# Ixodes ricinus V5ICT5 Putative conserved secreted protein

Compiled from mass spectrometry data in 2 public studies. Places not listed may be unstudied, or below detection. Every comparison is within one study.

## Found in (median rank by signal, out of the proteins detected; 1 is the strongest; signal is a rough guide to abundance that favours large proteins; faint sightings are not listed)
midgut: no. 540 of 940 (2 studies)

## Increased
two days of feeding vs unfed — midgut of Ixodes ricinus nymphs — 3.5× (n=3)
fully fed vs unfed — midgut of Ixodes ricinus nymphs — 10× (n=3)
1 day of feeding vs unfed — midgut of adult female Ixodes ricinus ticks — 3.1× (n=3)
3 days of feeding vs unfed — midgut of adult female Ixodes ricinus ticks — 6.6× (n=3)
5 days of feeding vs unfed — midgut of adult female Ixodes ricinus ticks — 5.6× (n=3)